== SAOUHSC_02668 DUF3139 domain-containing protein in Staphylococcus aureus [Q2FVN4] ==

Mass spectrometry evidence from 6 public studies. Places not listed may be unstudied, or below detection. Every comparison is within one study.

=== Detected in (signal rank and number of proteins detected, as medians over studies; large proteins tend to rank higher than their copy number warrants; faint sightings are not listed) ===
cultured cells  #810 of 1500 (5 studies, 630 to 990)

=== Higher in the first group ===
TiO2 nanotube surface vs plain 3D-printed titanium surface, in Staphylococcus aureus NCTC 8325 bacteria adhered to 3D-printed Ti-6Al-4V ELI surfaces for 8 h: quantified only in TiO2 nanotubes (n=3)

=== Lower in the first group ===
ciprofloxacin-resistant vs ciprofloxacin-sensitive strain, both in TSB medium, in ciprofloxacin-resistant Staphylococcus aureus (strain NCTC 8325 background) vs ciprofloxacin-sensitive Staphylococcus aureus (strain NCTC 8325 background): 1.5x (n=3)